## Tartronic acid

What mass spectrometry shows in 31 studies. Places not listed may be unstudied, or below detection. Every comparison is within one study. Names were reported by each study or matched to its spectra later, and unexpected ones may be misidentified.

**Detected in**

blood plasma (Homo sapiens): 11 studies
blood serum (Mus musculus): 4 studies
cecal contents (Mus musculus): 3 studies
blood serum (Homo sapiens): 2 studies
blood plasma (Mus musculus): 2 studies
colon contents (Mus musculus): 2 studies
right ventricle (Rattus norvegicus): 2 studies
edible part (Beta vulgaris): 1 study
edible part (Capsicum annuum): 1 study
edible part (Daucus carota): 1 study
edible part (Fragaria x ananassa): 1 study
edible part (Glycine max): 1 study
blood serum (Homo sapiens with Plasmodium falciparum): 1 study
urine (Homo sapiens): 1 study
cerebrospinal fluid (Homo sapiens): 1 study
edible part (Lactuca sativa): 1 study
cecal contents (Mus musculus with Clostridioides difficile): 1 study
lung (Mus musculus): 1 study
feces (Mus musculus): 1 study
podocytes (Mus musculus): 1 study
cecum (Mus musculus with Escherichia coli): 1 study
cecum (Mus musculus): 1 study
heart (Mus musculus): 1 study
colon mucosa (Mus musculus): 1 study
proximal small intestine contents (Mus musculus): 1 study
mid small intestine contents (Mus musculus): 1 study
distal small intestine contents (Mus musculus): 1 study
bronchoalveolar lavage fluid (Mus musculus): 1 study
edible part (Musa acuminata): 1 study
edible part (Ocimum basilicum): 1 study
edible part (Prunus persica): 1 study
hippocampus (Rattus norvegicus): 1 study
blood plasma (Rattus norvegicus): 1 study
edible part (Solanum lycopersicum): 1 study
edible part (Spinacia oleracea): 1 study
feces (microbial community with Homo sapiens): 1 study

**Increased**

luminal contents of the cecum of C57BL/6 mice; amoxicillin vs vehicle: 7x (n=6)
luminal contents of the colon of C57BL/6 mice; amoxicillin vs vehicle: 2.8x (n=5)

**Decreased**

blood plasma of adults aged 40-80 years from the SPIROMICS cohort; current smokers vs never smokers: 1.5x (n=57)
serum of children; Plasmodium falciparum malaria vs before infection: 1.6x (n=99)
serum of children from Burkina Faso; Plasmodium falciparum infection vs non-infected: 1.9x (n=53)
serum of male C57BL/6 STAM-model mice at 7 weeks of age; STZ plus high-fat diet (STAM) vs control at 7 weeks of age: 2.7x (n=5)